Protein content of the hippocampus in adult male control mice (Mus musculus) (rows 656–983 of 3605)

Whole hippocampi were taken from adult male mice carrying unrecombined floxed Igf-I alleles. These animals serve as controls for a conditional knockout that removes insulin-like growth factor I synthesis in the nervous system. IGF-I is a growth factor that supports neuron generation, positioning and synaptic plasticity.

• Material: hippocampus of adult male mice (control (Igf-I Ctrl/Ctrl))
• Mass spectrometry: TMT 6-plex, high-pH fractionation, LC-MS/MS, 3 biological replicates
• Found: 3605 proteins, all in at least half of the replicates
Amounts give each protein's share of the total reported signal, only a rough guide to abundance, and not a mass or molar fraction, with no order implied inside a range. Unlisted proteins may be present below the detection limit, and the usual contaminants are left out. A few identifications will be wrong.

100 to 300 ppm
Abi1 (Abl interactor 1) [Q8CBW3]; Ablim2 (Actin-binding LIM protein 2) [Q8BL65]; Acaa2 (3-ketoacyl-CoA thiolase, mitochondrial) [Q8BWT1]; Acot2 (Acyl-coenzyme A thioesterase 2, mitochondrial) [Q9QYR9]; Acot9/Acot10 (Acyl-coenzyme A thioesterase 9, mitochondrial) [Q9R0X4]; Acsl6 (Long-chain-fatty-acid--CoA ligase) [Q5ICG5]; Actn2 (Alpha-actinin-2) [Q9JI91]; Acyp2 (Acylphosphatase-2) [P56375]; Adam22 (Disintegrin and metalloproteinase domain-containing protein 22) [Q9R1V6]; Adcy9 (Adenylate cyclase type 9) [P51830]; Add3 (Gamma-adducin) [Q9QYB5]; Adk (Adenosine kinase) [P55264]; Adss2 (Adenylosuccinate synthetase isozyme 2) [P46664]; Ahcyl2 (Putative adenosylhomocysteinase 3) [Q68FL4]; Ak4 (Adenylate kinase 4, mitochondrial) [Q9WUR9]; Alcam (CD166 antigen) [Q61490]; Aldh9a1 (4-trimethylaminobutyraldehyde dehydrogenase) [Q9JLJ2]; Ampd2 (AMP deaminase 2) [Q9DBT5]; Anxa7 (Annexin A7) [Q07076]; Ap1g1 (AP-1 complex subunit gamma-1) [P22892]; Ap3d1 (AP-3 complex subunit delta-1) [O54774]; Apoa1 (Apolipoprotein A-I) [Q00623]; App (Amyloid-beta precursor protein) [P12023]; Arf5 (ADP-ribosylation factor 5) [P84084]; Arfgap1 (ADP-ribosylation factor GTPase-activating protein 1) [Q9EPJ9].
Arhgap1 (Rho GTPase-activating protein 1) [Q5FWK3]; Arhgef7 (Rho guanine nucleotide exchange factor 7) [Q9ES28]; Arl3 (ADP-ribosylation factor-like protein 3) [Q9WUL7]; Arl8a (ADP-ribosylation factor-like protein 8A) [Q8VEH3]; Armc1 (Armadillo repeat-containing protein 1) [Q9D7A8]; Arpc4 (Actin-related protein 2/3 complex subunit 4) [P59999]; Arpc5 (Actin-related protein 2/3 complex subunit 5) [Q9CPW4]; Atic (Bifunctional purine biosynthesis protein ATIC) [Q9CWJ9]; Atp5mk (ATP synthase F(0) complex subunit k, mitochondrial) [Q78IK2]; Atp5pf (ATP synthase peripheral stalk subunit F6, mitochondrial) [P97450]; Atp8a1 (Phospholipid-transporting ATPase IA) [P70704]; Atxn10 (Ataxin-10) [P28658]; Bcas1 (Breast carcinoma-amplified sequence 1 homolog) [Q80YN3]; Blmh (Bleomycin hydrolase) [Q8R016]; Bpnt1 (3'(2'),5'-bisphosphate nucleotidase 1) [Q9Z0S1]; Brk1 (Protein BRICK1) [Q91VR8]; Cab39 (Calcium-binding protein 39) [Q06138]; Cacna2d1 (Voltage-dependent calcium channel subunit alpha-2/delta-1) [O08532]; Cadm3 (Cell adhesion molecule 3) [Q99N28]; Calb1 (Calbindin) [P12658]; Camk1d (Calcium/calmodulin-dependent protein kinase type 1D) [Q8BW96]; Camk2g (Calcium/calmodulin-dependent protein kinase type II subunit gamma) [Q923T9]; Cask (Peripheral plasma membrane protein CASK) [O70589]; Caskin1 (Caskin-1) [Q6P9K8]; Cbx3 (Chromobox protein homolog 3) [P23198].
Cdc37 (Hsp90 co-chaperone Cdc37) [Q61081]; Cdc42 (Cell division control protein 42 homolog) [P60766]; Celf2 (CUGBP Elav-like family member 2) [Q9Z0H4]; Clip1 (CAP-Gly domain-containing linker protein 1) [Q922J3]; Clip2 (CAP-Gly domain-containing linker protein 2) [Q9Z0H8]; Clu (Clusterin) [Q06890]; Cntnap1 (Contactin-associated protein 1) [O54991]; Cops5 (COP9 signalosome complex subunit 5) [O35864]; Cops6 (COP9 signalosome complex subunit 6) [O88545]; Coro1b (Coronin-1B) [Q9WUM3]; Coro2b (Coronin-2B) [Q8BH44]; Cox7a2 (Cytochrome c oxidase subunit 7A2, mitochondrial) [P48771]; Cox7b (Cytochrome c oxidase subunit 7B, mitochondrial) [P56393]; Cox7c (Cytochrome c oxidase subunit 7C, mitochondrial) [P17665]; Cpe (Carboxypeptidase E) [Q00493]; Creld1 (Protein disulfide isomerase Creld1) [Q91XD7]; Crip2 (Cysteine-rich protein 2) [Q9DCT8]; Crk (Adapter molecule crk) [Q64010]; Cryab (Alpha-crystallin B chain) [P23927]; Csde1 (Cold shock domain-containing protein E1) [Q91W50]; Cse1l (Exportin-2) [Q9ERK4]; Cstb (Cystatin-B) [Q62426]; Ctnnd2 (Catenin delta-2) [O35927]; Cul2 (Cullin-2) [Q9D4H8]; Cul3 (Cullin-3) [Q9JLV5].
Cyb5b (Cytochrome b5 type B) [Q9CQX2]; Cyrib (CYFIP-related Rac1 interactor B) [Q921M7]; Dars1 (Aspartate--tRNA ligase, cytoplasmic) [Q922B2]; Dctn3 (Dynactin subunit 3) [Q9Z0Y1]; Dctn4 (Dynactin subunit 4) [Q8CBY8]; Ddx39b/Ddx39a (Spliceosome RNA helicase Ddx39b) [Q9Z1N5]; Ddx5 (Probable ATP-dependent RNA helicase DDX5) [Q61656]; Dhrs4 (Dehydrogenase/reductase SDR family member 4) [Q99LB2]; Dhx9 (ATP-dependent RNA helicase A) [O70133]; Dlg1 (Discs large MAGUK scaffold protein 1) [D3Z3B8]; Dlg3 (Disks large homolog 3) [P70175]; Dlgap1 (Disks large-associated protein 1) [Q9D415]; Dmxl1 (DmX-like protein 1) [Q6PNC0]; Dnaja1 (DnaJ homolog subfamily A member 1) [P63037]; Dpp10 (Inactive dipeptidyl peptidase 10) [Q6NXK7]; Dpp3 (Dipeptidyl peptidase 3) [Q99KK7]; Dpysl3 (Dihydropyrimidinase-related protein 3) [Q62188]; Dync1li1 (Cytoplasmic dynein 1 light intermediate chain 1) [Q8R1Q8]; Dynll1 (Dynein light chain 1, cytoplasmic) [P63168]; Eef1d (Elongation factor 1-delta) [P57776]; Eif3a (Eukaryotic translation initiation factor 3 subunit A) [P23116]; Eif4b (Eukaryotic translation initiation factor 4B) [Q8BGD9]; Epn1 (Epsin-1) [Q80VP1]; Eprs1 (Bifunctional glutamate/proline--tRNA ligase) [Q8CGC7]; Erp29 (Endoplasmic reticulum resident protein 29) [P57759].
Ezr (Ezrin) [P26040]; Fabp5 (Fatty acid-binding protein 5) [Q05816]; Fahd2a (Oxaloacetate tautomerase Fahd2a, mitochondrial) [Q3TC72]; Farsa (Phenylalanine--tRNA ligase alpha subunit) [Q8C0C7]; Farsb (Phenylalanine--tRNA ligase beta subunit) [Q9WUA2]; Fbxo41 (F-box only protein 41) [Q6NS60]; Fkbp4 (Peptidyl-prolyl cis-trans isomerase FKBP4) [P30416]; Flot2 (Flotillin-2) [Q60634]; Fth1 (Ferritin heavy chain) [P09528]; G6pdx (Glucose-6-phosphate 1-dehydrogenase X) [Q00612]; Gars1 (Glycine--tRNA ligase) [Q9CZD3]; Gde1 (Glycerophosphodiester phosphodiesterase 1) [Q9JL56]; Gnai2 (Guanine nucleotide-binding protein G(i) subunit alpha-2) [P08752]; Gnas (Guanine nucleotide-binding protein G(s) subunit alpha isoforms short) [P63094]; Gnb5 (Guanine nucleotide-binding protein subunit beta-5) [P62881]; Gng3 (Guanine nucleotide-binding protein G(I)/G(S)/G(O) subunit gamma-3) [P63216]; Gng7 (Guanine nucleotide-binding protein G(I)/G(S)/G(O) subunit gamma-7) [Q61016]; Gpr158 (Metabotropic glycine receptor) [Q8C419]; Gps1 (COP9 signalosome complex subunit 1) [Q99LD4]; Grb2 (Growth factor receptor-bound protein 2) [Q60631]; Grhpr (Glyoxylate reductase/hydroxypyruvate reductase) [Q91Z53]; Gria1 (Glutamate receptor) [Q7TNB5]; Grin1 (Glutamate receptor ionotropic, NMDA 1) [P35438]; Gripap1 (GRIP1-associated protein 1) [Q8VD04]; Gsk3b (Glycogen synthase kinase-3 beta) [Q9WV60].
Gspt1 (Eukaryotic peptide chain release factor GTP-binding subunit ERF3A) [Q8R050]; Gsr (Glutathione reductase, mitochondrial) [P47791]; Gsto1 (Glutathione S-transferase omega-1) [O09131]; H1-0 (Histone H1.0) [P10922]; H1-4 (Histone H1.4) [P43274]; H2bu2/H2bc26 (H2B.U histone 2) [Q9D2U9]; Hagh (Hydroxyacylglutathione hydrolase, mitochondrial) [Q99KB8]; Hapln4 (Hyaluronan and proteoglycan link protein 4) [Q80WM4]; Hdhd2 (Haloacid dehalogenase-like hydrolase domain-containing protein 2) [Q3UGR5]; Hepacam (Hepatic and glial cell adhesion molecule) [Q640R3]; Hnrnpa1 (Heterogeneous nuclear ribonucleoprotein A1) [P49312]; Hnrnph1 (Heterogeneous nuclear ribonucleoprotein H) [O35737]; Hnrnpl (Heterogeneous nuclear ribonucleoprotein L) [Q8R081]; Hnrnpul2 (Heterogeneous nuclear ribonucleoprotein U-like protein 2) [Q00PI9]; Hsd17b10 (3-hydroxyacyl-CoA dehydrogenase type-2) [O08756]; Hspa1a/Hspa1b (Heat shock 70 kDa protein 1A) [Q61696]; Hspg2 (Basement membrane-specific heparan sulfate proteoglycan core protein) [Q05793]; Htt (Huntingtin) [P42859]; Hyou1 (Hypoxia up-regulated protein 1) [Q9JKR6]; Iars1 (Isoleucine--tRNA ligase, cytoplasmic) [Q8BU30]; Idh1 (Isocitrate dehydrogenase [NADP] cytoplasmic) [O88844]; Inpp4a (Inositol polyphosphate-4-phosphatase type I A) [D3YUD3]; Ipo5 (Importin-5) [Q8BKC5]; Iqsec2 (IQ motif and SEC7 domain-containing protein 2) [Q5DU25]; Itpka (Inositol-trisphosphate 3-kinase A) [Q8R071].
Ivd (Isovaleryl-CoA dehydrogenase, mitochondrial) [Q9JHI5]; Kbtbd11 (Kelch repeat and BTB domain-containing protein 11) [Q8BNW9]; Kcnab2 (Voltage-gated potassium channel subunit beta-2) [P62482]; Khdrbs1 (KH domain-containing, RNA-binding, signal transduction-associated protein 1) [Q60749]; Kiaa0513 (Uncharacterized protein KIAA0513) [Q8R0A7]; Kif21a (Kinesin-like protein KIF21A) [Q9QXL2]; Klc1 (Kinesin light chain 1) [O88447]; Lamb2 (Laminin subunit beta-2) [Q61292]; Lamc1 (Laminin subunit gamma-1) [P02468]; Lonp1 (Lon protease homolog, mitochondrial) [Q8CGK3]; Lrrc7 (Leucine-rich repeat-containing protein 7) [Q80TE7]; Lsamp (Limbic system-associated membrane protein) [Q8BLK3]; Ly6h (Lymphocyte antigen 6H) [Q9WUC3]; Lypla2 (Acyl-protein thioesterase 2) [Q9WTL7]; Mag (Myelin-associated glycoprotein) [P20917]; Maob (Amine oxidase [flavin-containing] B) [Q8BW75]; Map1lc3a (Microtubule-associated protein 1 light chain 3 alpha) [Q91VR7]; Map2k4 (Dual specificity mitogen-activated protein kinase kinase 4) [P47809]; Mapk10 (Mitogen-activated protein kinase 10) [Q61831]; Mapk3 (Mitogen-activated protein kinase 3) [Q63844]; Mapre2 (Microtubule-associated protein RP/EB family member 2) [Q8R001]; Mat2a (S-adenosylmethionine synthase isoform type-2) [Q3THS6]; Mcu (Calcium uniporter protein, mitochondrial) [Q3UMR5]; Me1 (NADP-dependent malic enzyme) [P06801]; Mecp2 (Methyl-CpG-binding protein 2) [Q9Z2D6].
Mobp (Myelin-associated oligodendrocyte basic protein) [Q9D2P8]; Mpp2 (MAGUK p55 subfamily member 2) [Q9WV34]; Mtch2 (Mitochondrial carrier homolog 2) [Q791V5]; Mtcl3 (Microtubule cross-linking factor 3) [Q6NZL0]; Mtx1 (Metaxin-1) [P47802]; Mtx2 (Metaxin-2) [O88441]; Nars1 (Asparagine--tRNA ligase, cytoplasmic) [Q8BP47]; Naxd (ATP-dependent (S)-NAD(P)H-hydrate dehydratase) [Q9CZ42]; Nckipsd (NCK-interacting protein with SH3 domain) [Q9ESJ4]; Ndufa12 (NADH dehydrogenase [ubiquinone] 1 alpha subcomplex subunit 12) [Q7TMF3]; Ndufa7 (NADH dehydrogenase [ubiquinone] 1 alpha subcomplex subunit 7) [Q9Z1P6]; Ndufb6 (NADH dehydrogenase [ubiquinone] 1 beta subcomplex subunit 6) [Q3UIU2]; Ndufb8 (NADH dehydrogenase [ubiquinone] 1 beta subcomplex subunit 8, mitochondrial) [Q9D6J5]; Ndufb9 (NADH dehydrogenase [ubiquinone] 1 beta subcomplex subunit 9) [Q9CQJ8]; Ndufs7 (NADH dehydrogenase [ubiquinone] iron-sulfur protein 7, mitochondrial) [Q9DC70]; Ndufs8 (NADH dehydrogenase [ubiquinone] iron-sulfur protein 8, mitochondrial) [Q8K3J1]; Ndufv2 (NADH dehydrogenase [ubiquinone] flavoprotein 2, mitochondrial) [Q9D6J6]; Negr1 (Neuronal growth regulator 1) [Q80Z24]; Nherf1 (Na(+)/H(+) exchange regulatory cofactor NHE-RF1) [P70441]; Nnt (NAD(P) transhydrogenase, mitochondrial) [Q61941]; Nptx1 (Neuronal pentraxin-1) [Q62443]; Nt5c (5'(3')-deoxyribonucleotidase, cytosolic type) [Q9JM14]; Ntm (Neurotrimin) [Q99PJ0]; Nudc (Nuclear migration protein nudC) [O35685]; Oga (Protein O-GlcNAcase) [Q9EQQ9].
Olfm1 (Noelin) [O88998]; Pabpc4 (Polyadenylate-binding protein) [Q91YZ8]; Pacsin2 (Protein kinase C and casein kinase substrate in neurons protein 2) [Q9WVE8]; Pak3 (Serine/threonine-protein kinase PAK 3) [Q61036]; Pcbp1 (Poly(rC)-binding protein 1) [P60335]; Pccb (Propionyl-CoA carboxylase beta chain, mitochondrial) [Q99MN9]; Pcdh1 (Protocadherin 1) [Q8CFX3]; Pcp4 (Calmodulin regulator protein PCP4) [P63054]; Pde1a (Dual specificity calcium/calmodulin-dependent 3',5'-cyclic nucleotide phosphodiesterase 1A) [Q61481]; Pdia6 (Protein disulfide-isomerase A6) [Q922R8]; Pgd (6-phosphogluconate dehydrogenase, decarboxylating) [Q9DCD0]; Phpt1 (14 kDa phosphohistidine phosphatase) [Q9DAK9]; Phyhipl (Phytanoyl-CoA hydroxylase-interacting protein-like) [Q8BGT8]; Pip4k2b (Phosphatidylinositol 5-phosphate 4-kinase type-2 beta) [Q80XI4]; Plch2 (1-phosphatidylinositol 4,5-bisphosphate phosphodiesterase eta-2) [A2AP18]; Pls3 (Plastin-3) [Q99K51]; Plxna4 (Plexin-A4) [Q80UG2]; Por (NADPH--cytochrome P450 reductase) [P37040]; Ppa2 (Inorganic pyrophosphatase 2, mitochondrial) [Q91VM9]; Ppif (Peptidyl-prolyl cis-trans isomerase F, mitochondrial) [Q99KR7]; Ppm1e (Protein phosphatase 1E) [Q80TL0]; Ppme1 (Protein phosphatase methylesterase 1) [Q8BVQ5]; Ppp1r9a (Protein phosphatase 1, regulatory subunit 9A) [H3BKQ7]; Ppp3cb (Serine/threonine-protein phosphatase 2B catalytic subunit beta isoform) [P48453]; Ppp5c (Serine/threonine-protein phosphatase 5) [Q60676].
Prkar1a (cAMP-dependent protein kinase type I-alpha regulatory subunit) [Q9DBC7]; Prnp (Major prion protein) [P04925]; Prrt2 (Proline-rich transmembrane protein 2) [E9PUL5]; Psma4 (Proteasome subunit alpha type-4) [Q9R1P0]; Psma5 (Proteasome subunit alpha type-5) [Q9Z2U1]; Psmb2 (Proteasome subunit beta type-2) [Q9R1P3]; Psmb5 (Proteasome subunit beta type-5) [O55234]; Psmc2 (26S proteasome regulatory subunit 7) [P46471]; Psmc4 (26S proteasome regulatory subunit 6B) [P54775]; Psmc5 (26S proteasome regulatory subunit 8) [P62196]; Psmd11 (26S proteasome non-ATPase regulatory subunit 11) [Q8BG32]; Psmd12 (26S proteasome non-ATPase regulatory subunit 12) [Q9D8W5]; Psmd13 (26S proteasome non-ATPase regulatory subunit 13) [Q9WVJ2]; Psmd3 (26S proteasome non-ATPase regulatory subunit 3) [P14685]; Psmd6 (26S proteasome non-ATPase regulatory subunit 6) [Q99JI4]; Ptges3 (Prostaglandin E synthase 3) [Q9R0Q7]; Ptms (Parathymosin) [Q9D0J8]; Pzp (Pregnancy zone protein) [Q61838]; Rab10 (Ras-related protein Rab-10) [P61027]; Rab3gap1 (Rab3 GTPase-activating protein catalytic subunit) [Q80UJ7]; Rab3gap2 (Rab3 GTPase-activating protein non-catalytic subunit) [Q8BMG7]; Rab7a (Ras-related protein Rab-7a) [P51150]; Rack1 (Small ribosomal subunit protein RACK1) [P68040]; Rad23b (UV excision repair protein RAD23 homolog B) [P54728]; Rap1a (RAS-related protein 1a) [A0A0G2JDL9].
Rap2a (Ras-related protein Rap-2a) [Q80ZJ1]; Rapgef2 (Rap guanine nucleotide exchange factor 2) [Q8CHG7]; Rgs7 (Regulator of G protein signaling 7) [Q80XD3]; Rida (2-iminobutanoate/2-iminopropanoate deaminase) [P52760]; Rnpep (Aminopeptidase B) [Q8VCT3]; Rpl10a (Large ribosomal subunit protein uL1) [P53026]; Rpl13a (Large ribosomal subunit protein uL13) [P19253]; Rpl31 (Large ribosomal subunit protein eL31) [P62900]; Rpl37 (Large ribosomal subunit protein eL37) [Q9D823]; Rpl4 (Large ribosomal subunit protein uL4) [Q9D8E6]; Rpl6 (Large ribosomal subunit protein eL6) [P47911]; Rpl8 (Large ribosomal subunit protein uL2) [P62918]; Rps10 (Small ribosomal subunit protein eS10) [P63325]; Rps11 (Small ribosomal subunit protein uS17) [P62281]; Rps12 (Small ribosomal subunit protein eS12) [P63323]; Rps15a (Small ribosomal subunit protein uS8) [P62245]; Rps17 (Small ribosomal subunit protein eS17) [P63276]; Rps2 (Small ribosomal subunit protein uS5) [P25444]; Rps20 (Small ribosomal subunit protein uS10) [P60867]; Rps24 (Small ribosomal subunit protein eS24) [P62849]; Rps7 (Small ribosomal subunit protein eS7) [P62082]; Rps9 (Small ribosomal subunit protein uS4) [Q6ZWN5]; Rpsa (Small ribosomal subunit protein uS2) [P14206]; Rtcb (RNA-splicing ligase RtcB homolog) [Q99LF4]; Ryr2 (Ryanodine receptor 2) [E9Q401].
S100a1 (Protein S100-A1) [P56565]; Samm50 (Sorting and assembly machinery component 50 homolog) [Q8BGH2]; Scamp1 (Secretory carrier-associated membrane protein 1) [Q8K021]; Scamp5 (Secretory carrier-associated membrane protein 5) [Q9JKD3]; Sccpdh (Saccharopine dehydrogenase-like oxidoreductase) [Q8R127]; Sec23a (Protein transport protein Sec23A) [Q01405]; Selenbp1/Selenbp2 (Methanethiol oxidase) [P17563]; Septin2 (Septin-2) [P42208]; Septin4 (Septin-4) [P28661]; Serbp1 (SERPINE1 mRNA-binding protein 1) [Q9CY58]; Sirpa (Tyrosine-protein phosphatase non-receptor type substrate 1) [P97797]; Skp1 (S-phase kinase-associated protein 1) [Q9WTX5]; Slc1a3 (Excitatory amino acid transporter 1) [P56564]; Slc2a3 (Solute carrier family 2, facilitated glucose transporter member 3) [P32037]; Slc32a1 (Vesicular inhibitory amino acid transporter) [O35633]; Slc4a4 (Electrogenic sodium bicarbonate cotransporter 1) [O88343]; Slc6a1 (Sodium- and chloride-dependent GABA transporter 1) [P31648]; Slc8a1 (Sodium/calcium exchanger 1) [P70414]; Smap1 (Stromal membrane-associated protein 1) [Q91VZ6]; Snap47 (Synaptosomal-associated protein 47) [Q8R570]; Snd1 (Staphylococcal nuclease domain-containing protein 1) [Q78PY7]; Snx3 (Sorting nexin-3) [O70492]; Spr (Sepiapterin reductase) [Q64105]; Sptbn4 (Spectrin beta chain) [Q91ZE6]; Srr (Serine racemase) [Q9QZX7].
Srsf1 (Serine/arginine-rich splicing factor 1) [Q6PDM2]; Srsf3 (Serine/arginine-rich splicing factor 3) [P84104]; Stxbp5l (Syntaxin-binding protein 5-like) [Q5DQR4]; Syne1 (Nesprin-1) [Q6ZWR6]; Syngr1 (Synaptogyrin-1) [O55100]; Synpo (Synaptopodin) [Q8CC35]; Tceal5 (Transcription elongation factor A protein-like 5) [Q8CCT4]; Timm44 (Mitochondrial import inner membrane translocase subunit TIM44) [O35857]; Tom1l2 (TOM1-like protein 2) [Q5SRX1]; Tppp3 (Tubulin polymerization-promoting protein family member 3) [Q9CRB6]; Tprg1l (Tumor protein p63-regulated gene 1-like protein) [Q9DBS2]; Tpt1 (Translationally-controlled tumor protein) [P63028]; Trim2 (Tripartite motif-containing protein 2) [Q9ESN6]; Tsc22d1 (TSC22 domain family protein 1) [P62500]; Tst (Thiosulfate sulfurtransferase) [P52196]; Twf2 (Twinfilin-2) [Q9Z0P5]; Txnl1 (Thioredoxin-like protein 1) [Q8CDN6]; Ube2l3 (Ubiquitin-conjugating enzyme E2 L3) [P68037]; Ugp2 (UTP--glucose-1-phosphate uridylyltransferase) [Q91ZJ5]; Uso1 (General vesicular transport factor p115) [Q9Z1Z0]; Usp14 (Ubiquitin carboxyl-terminal hydrolase 14) [Q9JMA1]; Vapb (Vesicle-associated membrane protein-associated protein B) [Q9QY76]; Wars1 (Tryptophan--tRNA ligase, cytoplasmic) [P32921]; Wasf1 (Actin-binding protein WASF1) [Q8R5H6]; Wdr37 (WD repeat-containing protein 37) [Q8CBE3].
Wwc2 (Protein WWC2) [Q6NXJ0]; Xpo1 (Exportin-1) [Q6P5F9]; Ykt6 (Synaptobrevin homolog YKT6) [Q9CQW1].